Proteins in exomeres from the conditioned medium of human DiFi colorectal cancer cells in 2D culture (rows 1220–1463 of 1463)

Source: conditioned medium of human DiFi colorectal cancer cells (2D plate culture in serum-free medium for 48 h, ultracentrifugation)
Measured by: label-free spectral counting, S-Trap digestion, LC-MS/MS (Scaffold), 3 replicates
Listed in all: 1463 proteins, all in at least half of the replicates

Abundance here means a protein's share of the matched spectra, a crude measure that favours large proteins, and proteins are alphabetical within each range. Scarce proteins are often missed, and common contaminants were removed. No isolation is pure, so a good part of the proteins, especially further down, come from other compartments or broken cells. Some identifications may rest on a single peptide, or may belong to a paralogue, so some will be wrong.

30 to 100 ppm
Gene	Protein	Known location
AAMP	Angio-associated migratory cell protein	cell membrane and cytoplasm
ABCF1	ATP-binding cassette sub-family F member 1	cytoplasm and nucleus
ABHD14B	Putative protein-lysine deacylase ABHD14B	cytoplasm and nucleus
ACADVL	Very long-chain specific acyl-CoA dehydrogenase, mitochondrial	mitochondrion
ACO2	Aconitate hydratase, mitochondrial	mitochondrion
ACTR10	Actin-related protein 10	cytoplasm and cytoskeleton
ADAM15	Disintegrin and metalloproteinase domain-containing protein 15	endomembrane system and cell junction
AGL	Glycogen debranching enzyme	cytoplasm
AK1	Adenylate kinase isoenzyme 1	cytoplasm
AK2	Adenylate kinase 2, mitochondrial	mitochondrion
AKR7A2	Aflatoxin B1 aldehyde reductase member 2	mitochondrion and Golgi
AKR7A3	Aldo-keto reductase family 7 member A3	cytoplasm
ALDH7A1	Alpha-aminoadipic semialdehyde dehydrogenase	cytoplasm and cytosol
ANAPC4	Anaphase-promoting complex subunit 4	nucleus
APAF1	Apoptotic protease-activating factor 1	cytoplasm
ARHGEF7	Rho guanine nucleotide exchange factor 7	cell junction and focal adhesion
ARID1A	AT-rich interactive domain-containing protein 1A	nucleus
ARMC8	Armadillo repeat-containing protein 8	nucleus and cytoplasm
ASMTL	Probable bifunctional dTTP/UTP pyrophosphatase/methyltransferase protein	
ATL3	Atlastin-3	endoplasmic reticulum
ATP1A1	Sodium/potassium-transporting ATPase subunit alpha-1	cell membrane and basolateral cell membrane
ATP5F1A	ATP synthase F(1) complex subunit alpha, mitochondrial	mitochondrion and cell membrane
ATP6V1E1	V-type proton ATPase subunit E 1	apical cell membrane and cytoplasmic vesicle
B3GALT6	Beta-1,3-galactosyltransferase 6	Golgi
B4GALT1	Beta-1,4-galactosyltransferase 1	Golgi and cell membrane
B4GALT4	Beta-1,4-galactosyltransferase 4	Golgi and secreted
B4GALT5	Beta-1,4-galactosyltransferase 5	Golgi
B4GAT1	Beta-1,4-glucuronyltransferase 1	Golgi
BAZ1B	Tyrosine-protein kinase BAZ1B	nucleus
BCAP31	B-cell receptor-associated protein 31	endoplasmic reticulum
BIRC6	Dual E2 ubiquitin-conjugating enzyme/E3 ubiquitin-protein ligase BIRC6	Golgi and endosome
BROX	BRO1 domain-containing protein BROX	nucleus
C3	Complement C3	secreted and cell surface
CD63	CD63 antigen	cell membrane and lysosome
CDC37	Hsp90 co-chaperone Cdc37	cytoplasm
CEACAM6	Cell adhesion molecule CEACAM6	cell membrane and apical cell membrane
CLDN3	Claudin-3	cell junction and tight junction
CLNS1A	Methylosome subunit pICln	cytoplasm and cytosol
CMPK1	UMP-CMP kinase	nucleus and cytoplasm
CNBP	CCHC-type zinc finger nucleic acid binding protein	nucleus and cytoplasm
CNP	2',3'-cyclic-nucleotide 3'-phosphodiesterase	membrane and melanosome
CPSF3	Cleavage and polyadenylation specificity factor subunit 3	nucleus
CPSF7	Cleavage and polyadenylation specificity factor subunit 7	nucleus and cytoplasm
CREG1	Protein CREG1	secreted
CST7	Cystatin-F	secreted and cytoplasm
CTNNA1	Catenin alpha-1	cytoplasm and cytoskeleton
DCTD	Deoxycytidylate deaminase	
DCXR	L-xylulose reductase	membrane
DDT	D-dopachrome decarboxylase	cytoplasm
DDX23	Probable ATP-dependent RNA helicase DDX23	nucleus and chromosome
DDX46	Probable ATP-dependent RNA helicase DDX46	nucleus and cajal body
DNAJC10	DnaJ homolog subfamily C member 10	endoplasmic reticulum
DRAP1	Dr1-associated corepressor	nucleus
DYNC1LI1	Cytoplasmic dynein 1 light intermediate chain 1	cytoplasm and chromosome
DYNLT1	Dynein light chain Tctex-type 1	Golgi and cytoplasm
DYNLT3	Dynein light chain Tctex-type 3	nucleus and cytoplasm
EIF1AX	Eukaryotic translation initiation factor 1A, X-chromosomal	cytoplasm
EIF2A	Eukaryotic translation initiation factor 2A	
EIF4E2	Eukaryotic translation initiation factor 4E type 2	cytoplasm and p-body
ELAC2	Zinc phosphodiesterase ELAC protein 2	mitochondrion and nucleus
ELP4	Elongator complex protein 4	cytoplasm and nucleus
ENOSF1	Mitochondrial enolase superfamily member 1	mitochondrion
EPDR1	Mammalian ependymin-related protein 1	lysosome and secreted
EPHA2	Ephrin type-A receptor 2	cell membrane and cell projection
EPHX2	Bifunctional epoxide hydrolase 2	cytoplasm and peroxisome
EPPK1	Epiplakin	cytoplasm and cytoskeleton
ERBB3	Receptor tyrosine-protein kinase erbB-3	cell membrane and secreted
ERP29	Endoplasmic reticulum resident protein 29	endoplasmic reticulum and melanosome
ETF1	Eukaryotic peptide chain release factor subunit 1	cytoplasm
EXOSC5	Exosome complex component RRP46	nucleus and nucleolus
EXTL2	Exostosin-like 2	endoplasmic reticulum and secreted
FAH	Fumarylacetoacetase	
FCSK	L-fucose kinase	
FKBP10	Peptidyl-prolyl cis-trans isomerase FKBP10	endoplasmic reticulum
FN1	Fibronectin	secreted and extracellular space
FNTA	Protein farnesyltransferase/geranylgeranyltransferase type-1 subunit alpha	
GALK2	N-acetylgalactosamine kinase	
GALNT10	Polypeptide N-acetylgalactosaminyltransferase 10	Golgi
GALNT18	Polypeptide N-acetylgalactosaminyltransferase 18	Golgi
GDF15	Growth/differentiation factor 15	secreted
GID8	Glucose-induced degradation protein 8 homolog	cytoplasm and nucleus
GLO1	Lactoylglutathione lyase	
GMFB	Glia maturation factor beta	
GMPPA	Mannose-1-phosphate guanylyltransferase regulatory subunit alpha	cytoplasm
GNPNAT1	Glucosamine 6-phosphate N-acetyltransferase	Golgi and endosome membrane
GSK3A	Glycogen synthase kinase-3 alpha	
GYS1	Glycogen [starch] synthase, muscle	
HINT1	Adenosine 5'-monophosphoramidase HINT1	cytoplasm and nucleus
HLA-B	HLA class I histocompatibility antigen, B alpha chain	cell membrane and endoplasmic reticulum
HMGN2	Non-histone chromosomal protein HMG-17	nucleus and cytoplasm
HNRNPA3	Heterogeneous nuclear ribonucleoprotein A3	nucleus
HNRNPH2	Heterogeneous nuclear ribonucleoprotein H2	nucleus and nucleoplasm
HS3ST1	Heparan sulfate glucosamine 3-O-sulfotransferase 1	Golgi
HSD17B10	3-hydroxyacyl-CoA dehydrogenase type-2	mitochondrion
HSPA13	Heat shock 70 kDa protein 13	microsome and endoplasmic reticulum
IGFBP3	Insulin-like growth factor-binding protein 3	secreted and nucleus
IMPDH1	Inosine-5'-monophosphate dehydrogenase 1	cytoplasm and nucleus
INPPL1	Phosphatidylinositol 3,4,5-trisphosphate 5-phosphatase 2	cytoplasm and cytosol
INTS13	Integrator complex subunit 13	nucleus and cytoplasm
IPO11	Importin-11	cytoplasm and nucleus
JMJD7	Bifunctional peptidase and (3S)-lysyl hydroxylase JMJD7	nucleus and cytoplasm
KIF23	Kinesin-like protein KIF23	nucleus and cytoplasm
KLK6	Kallikrein-6	secreted and nucleus
KRT20	Keratin, type I cytoskeletal 20	cytoplasm
LIN7C	Protein lin-7 homolog C	cell membrane and basolateral cell membrane
LSM2	U6 snRNA-associated Sm-like protein LSm2	nucleus
LSM6	U6 snRNA-associated Sm-like protein LSm6	cytoplasm and nucleus
MAPK3	Mitogen-activated protein kinase 3	cytoplasm and nucleus
MATR3	Matrin-3	nucleus
MEAK7	MTOR-associated protein MEAK7	membrane and cytoplasm
MED23	Mediator of RNA polymerase II transcription subunit 23	nucleus
MED24	Mediator of RNA polymerase II transcription subunit 24	nucleus
MIF	Macrophage migration inhibitory factor	secreted and cytoplasm
MINPP1	Multiple inositol polyphosphate phosphatase 1	endoplasmic reticulum and secreted
MRE11	Double-strand break repair protein MRE11	nucleus and chromosome
MRTO4	mRNA turnover protein 4 homolog	nucleus and nucleolus
MSH6	DNA mismatch repair protein Msh6	nucleus and chromosome
MTMR12	Myotubularin-related protein 12	cytoplasm and sarcoplasmic reticulum
NASP	Nuclear autoantigenic sperm protein	cytoplasm and nucleus
NAT10	RNA cytidine acetyltransferase	nucleus and nucleolus
NAXE	NAD(P)H-hydrate epimerase	mitochondrion and secreted
NBEAL2	Neurobeachin-like protein 2	endoplasmic reticulum
NCAPD2	Condensin complex subunit 1	nucleus and cytoplasm
NCR3LG1	Natural cytotoxicity triggering receptor 3 ligand 1	cell membrane
NDRG1	Protein NDRG1	cytoplasm and cytosol
NEDD8	Ubiquitin-like protein NEDD8	nucleus
NELFCD	Negative elongation factor C/D	nucleus
NHLRC2	NHL repeat-containing protein 2	cytoplasm and cytosol
NTN4	Netrin-4	secreted and extracellular space
NUDT2	Bis(5'-nucleosyl)-tetraphosphatase [asymmetrical]	
NUDT5	ADP-sugar pyrophosphatase	nucleus
NUP160	Nuclear pore complex protein Nup160	nucleus and nuclear pore complex
NUP210	Nuclear pore membrane glycoprotein 210	nucleus and nuclear pore complex
NUP37	Nucleoporin Nup37	chromosome and centromere
NUP62	Nuclear pore glycoprotein p62	nucleus and nuclear pore complex
NUP98	Nuclear pore complex protein Nup98-Nup96	nucleus and nuclear pore complex
NXF1	Nuclear RNA export factor 1	nucleus and nucleoplasm
OSGEP	tRNA N6-adenosine threonylcarbamoyltransferase	cytoplasm and nucleus
PBDC1	Protein PBDC1	
PCBD1	Pterin-4-alpha-carbinolamine dehydratase	cytoplasm and nucleus
PCCA	Propionyl-CoA carboxylase alpha chain, mitochondrial	mitochondrion
PCCB	Propionyl-CoA carboxylase beta chain, mitochondrial	mitochondrion
PEBP1	Phosphatidylethanolamine-binding protein 1	cytoplasm
PFDN5	Prefoldin subunit 5	nucleus and cytoplasm
PFKM	ATP-dependent 6-phosphofructokinase, muscle type	cytoplasm
PIK3R1	Phosphatidylinositol 3-kinase regulatory subunit alpha	
PKDCC	Extracellular tyrosine-protein kinase PKDCC	secreted and Golgi
PKP3	Plakophilin-3	nucleus and cell junction
PLBD2	Putative phospholipase B-like 2	lysosome
POLA1	DNA polymerase alpha catalytic subunit	nucleus and cytoplasm
POLR1B	DNA-directed RNA polymerase I subunit RPA2	nucleus and nucleolus
POLR1D	DNA-directed RNA polymerases I and III subunit RPAC2	nucleus and nucleolus
POLR3B	DNA-directed RNA polymerase III subunit RPC2	nucleus and cytoplasm
PPM1G	Protein phosphatase 1G	cytoplasm and membrane
PPP1R12A	Protein phosphatase 1 regulatory subunit 12A	cytoplasm and cytoskeleton
PPP2R5D	Serine/threonine-protein phosphatase 2A 56 kDa regulatory subunit delta isoform	cytoplasm and nucleus
PRIM2	DNA primase large subunit	
PRPF4	U4/U6 small nuclear ribonucleoprotein Prp4	nucleus
PRPF40A	Pre-mRNA-processing factor 40 homolog A	nucleus
PRSS8	Prostasin	cell membrane and secreted
PSMG1	Proteasome assembly chaperone 1	cytoplasm and endoplasmic reticulum
PTK2	Focal adhesion kinase 1	cell junction and focal adhesion
PTPN1	Tyrosine-protein phosphatase non-receptor type 1	endoplasmic reticulum
PTPN23	Tyrosine-protein phosphatase non-receptor type 23	nucleus and cytoplasm
PUS7	Pseudouridylate synthase 7 homolog	nucleus
PXN	Paxillin	cytoplasm and cytoskeleton
PYCR1	Pyrroline-5-carboxylate reductase 1, mitochondrial	mitochondrion
RAB2A	Ras-related protein Rab-2A	endoplasmic reticulum and melanosome
RAB6A	Ras-related protein Rab-6A	Golgi and cytoplasmic vesicle
RABGGTA	Geranylgeranyl transferase type-2 subunit alpha	
RABL6	Rab-like protein 6	cytoplasm and nucleus
RANBP1	Ran-specific GTPase-activating protein	
RANBP2	E3 SUMO-protein ligase RanBP2	nucleus and nuclear pore complex
RAP1B	Ras-related protein Rap-1b	cell membrane and cytoplasm
RARRES1	Retinoic acid receptor responder protein 1	membrane and secreted
RBBP5	Retinoblastoma-binding protein 5	nucleus
RBM25	RNA-binding protein 25	nucleus and cytoplasm
RBX1	E3 ubiquitin-protein ligase RBX1	cytoplasm and nucleus
REEP5	Receptor expression-enhancing protein 5	endoplasmic reticulum and sarcoplasmic reticulum membrane
RELA	Transcription factor p65	nucleus and cytoplasm
RIOX2	Ribosomal oxygenase 2	nucleus and nucleolus
RNASE6	Ribonuclease K6	secreted and lysosome
RPL13	Large ribosomal subunit protein eL13	cytoplasm
RPL14	Large ribosomal subunit protein eL14	cytoplasm
RPL18A	Large ribosomal subunit protein eL20	cytoplasm
RPL24	Large ribosomal subunit protein eL24	cytoplasm
RPL27A	Large ribosomal subunit protein uL15	cytoplasm
RPL29	Large ribosomal subunit protein eL29	cytoplasm
RPL34	Large ribosomal subunit protein eL34	cytoplasm and cytosol
RPL35A	Large ribosomal subunit protein eL33	cytoplasm
RPL36A	Large ribosomal subunit protein eL42	cytoplasm
RPL37A	Large ribosomal subunit protein eL43	cytoplasm
RPL7	Large ribosomal subunit protein uL30	cytoplasm
RPL7A	Large ribosomal subunit protein eL8	cytoplasm
RPLP1	Large ribosomal subunit protein P1	
RPS10	Small ribosomal subunit protein eS10	cytoplasm and nucleus
RPS13	Small ribosomal subunit protein uS15	cytoplasm and nucleus
RPS24	Small ribosomal subunit protein eS24	cytoplasm and nucleus
RPS26P11	Putative ribosomal protein eS26-like	
RRM2	Ribonucleoside-diphosphate reductase subunit M2	cytoplasm and nucleus
RSU1	Ras suppressor protein 1	
RTRAF	RNA transcription, translation and transport factor protein	nucleus and cytoplasm
S100P	Protein S100-P	nucleus and cytoplasm
SBDS	Ribosome maturation protein SBDS	cytoplasm and nucleus
SDCBP2	Syntenin-2	cytoplasm and nucleus
SEPHS1	Selenide, water dikinase 1	cell membrane and nucleus
SERINC5	Serine incorporator 5	cell membrane and cytoplasm
SETD3	Actin-histidine N-methyltransferase	cytoplasm and nucleus
SGTA	Small glutamine-rich tetratricopeptide repeat-containing protein alpha	cytoplasm and nucleus
SHPK	Sedoheptulokinase	cytoplasm
SIL1	Nucleotide exchange factor SIL1	endoplasmic reticulum
SIN3A	Paired amphipathic helix protein Sin3a	nucleus and nucleolus
SKIC8	Superkiller complex protein 8	nucleus and cytoplasm
SKP1	S-phase kinase-associated protein 1	
SLC29A1	Equilibrative nucleoside transporter 1	basolateral cell membrane and apical cell membrane
SMARCE1	SWI/SNF-related matrix-associated actin-dependent regulator of chromatin subfamily E member 1	nucleus
SNRNP70	U1 small nuclear ribonucleoprotein 70 kDa	nucleus and nucleoplasm
SNU13	NHP2-like protein 1	nucleus and nucleolus
SRP9	Signal recognition particle 9 kDa protein	cytoplasm
ST13	Hsc70-interacting protein	cytoplasm
STAU1	Double-stranded RNA-binding protein Staufen homolog 1	cytoplasm and rough endoplasmic reticulum
SYMPK	Symplekin	cytoplasm and cytoskeleton
SYNGR2	Synaptogyrin-2	cytoplasmic vesicle membrane and cytoplasmic vesicle
TAF5L	TAF5-like RNA polymerase II p300/CBP-associated factor-associated factor 65 kDa subunit 5L	nucleus
THAP12	52 kDa repressor of the inhibitor of the protein kinase	
THOC1	THO complex subunit 1	nucleus and nucleoplasm
TJP2	Tight junction protein 2	cell junction and adherens junction
TNC	Tenascin	secreted and extracellular space
TPT1	Translationally-controlled tumor protein	cytoplasm
TRIM2	Tripartite motif-containing protein 2	cytoplasm
TRIM21	E3 ubiquitin-protein ligase TRIM21	cytoplasm and cytoplasmic vesicle
TUBG1	Tubulin gamma-1 chain	cytoplasm and cytoskeleton
TUFM	Elongation factor Tu, mitochondrial	mitochondrion
UBE2O	(E3-independent) E2 ubiquitin-conjugating enzyme	cytoplasm and nucleus
UBE3A	Ubiquitin-protein ligase E3A	cytoplasm and nucleus
UBR1	E3 ubiquitin-protein ligase UBR1	cytoplasm and cytosol
UCHL5	Ubiquitin carboxyl-terminal hydrolase isozyme L5	cytoplasm and nucleus
UPF2	Regulator of nonsense transcripts 2	cytoplasm and perinuclear region
USP10	Ubiquitin carboxyl-terminal hydrolase 10	cytoplasm and nucleus
UXS1	UDP-glucuronic acid decarboxylase 1	Golgi
WASHC5	WASH complex subunit 5	cytoplasm and cytosol
WDR3	WD repeat-containing protein 3	nucleus and nucleolus
WDR5	WD repeat-containing protein 5	nucleus
ZC3H15	Zinc finger CCCH domain-containing protein 15	cytoplasm and nucleus